**Protein content of human blood plasma from control patients, measured undepleted by diaPASEF on a 60-samples-per-day Evosep gradient (rows 1–183 of 367)**

Peripheral blood from age-matched control patients was drawn into EDTA tubes, and plasma was separated by centrifugation. One microlitre of plasma was digested without depleting abundant proteins and measured by data-independent acquisition on a trapped ion mobility mass spectrometer. These controls served as the comparison group for patients with a rare genetic skin disease.

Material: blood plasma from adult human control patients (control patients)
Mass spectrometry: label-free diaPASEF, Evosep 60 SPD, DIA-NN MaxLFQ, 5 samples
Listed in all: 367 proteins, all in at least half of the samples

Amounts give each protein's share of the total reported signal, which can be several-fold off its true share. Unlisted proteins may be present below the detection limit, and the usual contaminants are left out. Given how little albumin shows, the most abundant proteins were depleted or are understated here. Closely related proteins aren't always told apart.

Albumin (ALB): 5.4%; Apolipoprotein A-I (APOA1): 4.8%; Immunoglobulin heavy constant gamma 1 (IGHG1): 4.3%; Serotransferrin (TF): 4.1%; Alpha-2-macroglobulin (A2M): 3.5%; Fibrinogen alpha chain (FGA): 3.2%; Immunoglobulin heavy constant gamma 3 (IGHG3): 3.2%; Alpha-1-antitrypsin (SERPINA1): 2.7%; Fibrinogen beta chain (FGB): 2.6%; Immunoglobulin kappa constant (IGKC): 2.3%; Haptoglobin (HP): 1.9%; Hemopexin (HPX): 1.9%; Immunoglobulin lambda-like polypeptide 5 (IGLL5): 1.8%; Alpha-1-acid glycoprotein 1 (ORM1): 1.7%; Immunoglobulin heavy variable 3-33 (IGHV3-33): 1.6%; Immunoglobulin heavy constant alpha 1 (IGHA1): 1.6%; Complement C3 (C3): 1.6%; Fibrinogen gamma chain (FGG): 1.5%; Antithrombin-III (SERPINC1): 1.4%.
Immunoglobulin heavy constant mu (IGHM): 1.4%; Immunoglobulin heavy constant gamma 2 (IGHG2): 1.3%; Inter-alpha-trypsin inhibitor heavy chain H2 (ITIH2): 1.2%; Ceruloplasmin (CP): 1.2%; Kininogen-1 (KNG1): 1.1%; Immunoglobulin lambda constant 3 (IGLC3): 1%; Apolipoprotein B-100 (APOB): 0.93%; Beta-2-glycoprotein 1 (APOH): 0.87%; Angiotensinogen (AGT): 0.81%; Immunoglobulin heavy variable 3-7 (IGHV3-7): 0.81%; Transthyretin (TTR): 0.79%; C4b-binding protein alpha chain (C4BPA): 0.75%; Plasminogen (PLG): 0.71%; Complement C4-B (C4B): 0.71%; Plasma protease C1 inhibitor (SERPING1): 0.69%; Fibronectin (FN1): 0.69%; Alpha-2-HS-glycoprotein (AHSG): 0.67%; Immunoglobulin kappa variable 2-40 (IGKV2-40/IGKV2D-40): 0.63%; Immunoglobulin heavy variable 3-23 (IGHV3-23): 0.61%.
Inter-alpha-trypsin inhibitor heavy chain H4 (ITIH4): 0.61%; Histidine-rich glycoprotein (HRG): 0.59%; Vitamin D-binding protein (GC): 0.59%; Immunoglobulin heavy constant gamma 4 (IGHG4): 0.57%; Vitronectin (VTN): 0.56%; Immunoglobulin lambda-like polypeptide 1 (IGLL1): 0.56%; Immunoglobulin kappa variable 4-1 (IGKV4-1): 0.54%; Alpha-1-antichymotrypsin (SERPINA3): 0.53%; Retinol-binding protein 4 (RBP4): 0.52%; Alpha-1-acid glycoprotein 2 (ORM2): 0.49%; Protein AMBP (AMBP): 0.48%; Immunoglobulin kappa variable 3-20 (IGKV3-20): 0.46%; Immunoglobulin heavy variable 1-46 (IGHV1-46): 0.43%; Leucine-rich alpha-2-glycoprotein (LRG1): 0.43%; Complement factor B (CFB): 0.43%; Immunoglobulin heavy variable 3-43 (IGHV3-43): 0.42%; Complement component C9 (C9): 0.41%; Prothrombin (F2): 0.39%; Complement factor H (CFH): 0.39%.
Apolipoprotein A-II (APOA2): 0.39%; Apolipoprotein E (APOE): 0.39%; Apolipoprotein C-III (APOC3): 0.38%; Serum paraoxonase/arylesterase 1 (PON1): 0.36%; Immunoglobulin kappa variable 1-5 (IGKV1-5): 0.36%; Heparin cofactor 2 (SERPIND1): 0.35%; Apolipoprotein A-IV (APOA4): 0.35%; Alpha-1B-glycoprotein (A1BG): 0.34%; Alpha-2-antiplasmin (SERPINF2): 0.33%; Zinc-alpha-2-glycoprotein (AZGP1): 0.33%; Clusterin (CLU): 0.33%; Immunoglobulin heavy variable 4-4 (IGHV4-4): 0.32%; CD5 antigen-like (CD5L): 0.31%; Complement component C7 (C7): 0.31%; Afamin (AFM): 0.29%; Inter-alpha-trypsin inhibitor heavy chain H1 (ITIH1): 0.29%; Serum amyloid A-4 protein (SAA4): 0.28%; Apolipoprotein D (APOD): 0.28%; Complement C4-A (C4A): 0.27%.
Immunoglobulin heavy variable 3-72 (IGHV3-72): 0.27%; Corticosteroid-binding globulin (SERPINA6): 0.24%; Probable non-functional immunoglobulin kappa variable 3-7 (IGKV3-7): 0.24%; Gelsolin (GSN): 0.23%; Serum paraoxonase/lactonase 3 (PON3): 0.21%; Immunoglobulin lambda variable 1-47 (IGLV1-47): 0.2%; Complement C1q subcomponent subunit B (C1QB): 0.2%; Complement component C8 gamma chain (C8G): 0.19%; Immunoglobulin heavy variable 1-2 (IGHV1-2): 0.19%; N-acetylmuramoyl-L-alanine amidase (PGLYRP2): 0.19%; Immunoglobulin lambda variable 3-19 (IGLV3-19): 0.18%; Complement factor I (CFI): 0.18%; Complement C1q subcomponent subunit C (C1QC): 0.17%; Apolipoprotein L1 (APOL1): 0.17%; Immunoglobulin J chain (JCHAIN): 0.17%; Immunoglobulin lambda variable 3-25 (IGLV3-25): 0.16%; Probable non-functional immunoglobulin kappa variable 2D-24 (IGKV2D-24/IGKV2-24): 0.16%; Immunoglobulin heavy variable 5-51 (IGHV5-51): 0.16%; Carboxypeptidase N subunit 2 (CPN2): 0.16%.
Lumican (LUM): 0.16%; Inter-alpha-trypsin inhibitor heavy chain H3 (ITIH3): 0.15%; Complement C5 (C5): 0.14%; Thyroxine-binding globulin (SERPINA7): 0.14%; Apolipoprotein C-I (APOC1): 0.14%; Complement C2 (C2): 0.14%; Serum amyloid P-component (APCS): 0.14%; Immunoglobulin heavy variable 4-34 (IGHV4-34): 0.13%; Immunoglobulin kappa variable 3D-15 (IGKV3D-15): 0.12%; Immunoglobulin heavy variable 3-49 (IGHV3-49): 0.12%; Immunoglobulin lambda variable 3-9 (IGLV3-9): 0.12%; Plasma kallikrein (KLKB1): 0.12%; Complement C1r subcomponent (C1R): 0.12%; Immunoglobulin alpha-2 heavy chain (P0DOX2): 0.11%; Fetuin-B (FETUB): 0.11%; Selenoprotein P (SELENOP): 0.11%; Haptoglobin-related protein (HPR): 0.11%; Immunoglobulin lambda variable 8-61 (IGLV8-61): 0.11%; Complement C1s subcomponent (C1S): 0.11%.
Immunoglobulin heavy variable 3-9 (IGHV3-9/IGHV3-43D): 0.11%; Insulin-like growth factor-binding protein complex acid labile subunit (IGFALS): 0.11%; Tetranectin (CLEC3B): 0.1%; Complement component C6 (C6): 0.1%; Hemoglobin subunit delta (HBD): 0.095%; Immunoglobulin delta heavy chain (P0DOX3): 0.095%; Galectin-3-binding protein (LGALS3BP): 0.093%; Probable non-functional immunoglobulin heavy variable 3-38 (IGHV3-38): 0.093%; Complement component C8 beta chain (C8B): 0.093%; Complement component C8 alpha chain (C8A): 0.088%; Immunoglobulin kappa variable 1D-33 (IGKV1D-33/IGKV1-33): 0.087%; Immunoglobulin heavy variable 3-64 (IGHV3-64): 0.086%; Pigment epithelium-derived factor (SERPINF1): 0.086%; Immunoglobulin heavy variable 3-15 (IGHV3-15): 0.086%; Complement factor H-related protein 2 (CFHR2): 0.085%; Immunoglobulin heavy variable 6-1 (IGHV6-1): 0.083%; Complement C1q subcomponent subunit A (C1QA): 0.082%; Immunoglobulin kappa variable 3D-11 (IGKV3D-11/IGKV3-11): 0.081%; Immunoglobulin kappa variable 1-39 (IGKV1-39/IGKV1D-39): 0.08%.
Immunoglobulin heavy variable 1-45 (IGHV1-45): 0.079%; Vitamin K-dependent protein S (PROS1): 0.077%; Kallistatin (SERPINA4): 0.076%; Fibulin-1 (FBLN1): 0.074%; Attractin (ATRN): 0.07%; Immunoglobulin heavy variable 3-64D (IGHV3-64D): 0.07%; Hemoglobin subunit gamma-2 (HBG2): 0.067%; Actin, cytoplasmic 1 (ACTB): 0.066%; Coagulation factor XIII B chain (F13B): 0.066%; Cholinesterase (BCHE): 0.065%; Apolipoprotein(a) (LPA): 0.064%; Immunoglobulin lambda variable 7-46 (IGLV7-46): 0.062%; Properdin (CFP): 0.06%; Coagulation factor IX (F9): 0.06%; Immunoglobulin kappa light chain (P0DOX7): 0.058%; Platelet factor 4 (PF4): 0.057%; Immunoglobulin lambda variable 3-21 (IGLV3-21): 0.056%; Carboxypeptidase B2 (CPB2): 0.056%; Glutathione peroxidase 3 (GPX3): 0.056%.
Immunoglobulin lambda variable 3-10 (IGLV3-10): 0.055%; Phosphatidylinositol-glycan-specific phospholipase D (GPLD1): 0.055%; Ficolin-3 (FCN3): 0.055%; Immunoglobulin heavy constant delta (IGHD): 0.054%; Immunoglobulin kappa variable 1-17 (IGKV1-17): 0.053%; Collagen alpha-3(VI) chain (COL6A3): 0.052%; Immunoglobulin kappa variable 2-28 (IGKV2-28/IGKV2D-28): 0.052%; Immunoglobulin heavy variable 3-13 (IGHV3-13): 0.052%; Factor VII-activating protease (HABP2): 0.052%; Adiponectin (ADIPOQ): 0.051%; Biotinidase (BTD): 0.051%; Coagulation factor XII (F12): 0.05%; Apolipoprotein M (APOM): 0.05%; Sex hormone-binding globulin (SHBG): 0.048%; Coagulation factor X (F10): 0.047%; C4b-binding protein beta chain (C4BPB): 0.046%; Immunoglobulin kappa variable 6-21 (IGKV6-21): 0.046%; Coagulation factor V (F5): 0.046%; Mannan-binding lectin serine protease 2 (MASP2): 0.045%.
Plasma serine protease inhibitor (SERPINA5): 0.045%; von Willebrand factor (VWF): 0.045%; Immunoglobulin heavy variable 1-69 (IGHV1-69): 0.044%; Platelet basic protein (PPBP): 0.044%; Immunoglobulin kappa variable 2D-29 (IGKV2D-29): 0.043%; Extracellular matrix protein 1 (ECM1): 0.043%; Lysosome-associated membrane glycoprotein 2 (LAMP2): 0.043%; Coagulation factor XIII A chain (F13A1): 0.043%; Phosphatidylcholine-sterol acyltransferase (LCAT): 0.042%; Immunoglobulin kappa variable 1-8 (IGKV1-8): 0.042%; Immunoglobulin lambda variable 2-18 (IGLV2-18): 0.042%; Phospholipid transfer protein (PLTP): 0.042%.

Albumin, apolipoprotein A-I, immunoglobulins, transferrin, fibrinogen chains and protease inhibitors lead the list, as expected for plasma that has not been depleted. Haemoglobin subunits rank fairly high, which suggests some red blood cell lysis during collection. Low-ranked cellular proteins such as actin, catalase and HSP90 most likely come from blood cells or platelets.